thoc6 (THO complex subunit 6 homolog) in Danio rerio

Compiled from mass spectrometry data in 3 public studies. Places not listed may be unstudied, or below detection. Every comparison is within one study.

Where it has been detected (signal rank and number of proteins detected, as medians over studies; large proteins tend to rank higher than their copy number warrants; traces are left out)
* embryo  no. 1200 of 7700 (1 study)
* PAC2 cells  no. 2600 of 6400 (1 study)
* larval trunk  no. 3900 of 6800 (1 study)